A0A287SQZ2 (Methylenetetrahydrofolate reductase) in Hordeum vulgare

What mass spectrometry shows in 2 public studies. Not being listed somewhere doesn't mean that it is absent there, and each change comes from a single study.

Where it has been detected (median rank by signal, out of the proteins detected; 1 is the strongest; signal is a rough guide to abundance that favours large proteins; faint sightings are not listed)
  root: no. 66 of 1900 (1 study)
  shoot: no. 97 of 1800 (1 study)
  root tip: no. 420 of 3900 (1 study)

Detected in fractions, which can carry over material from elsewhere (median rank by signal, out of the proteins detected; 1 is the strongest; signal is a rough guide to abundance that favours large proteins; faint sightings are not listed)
  root tip, chromosomes: no. 150 of 3400 (1 study)
  root tip, chromosome-depleted fraction: no. 330 of 4200 (1 study)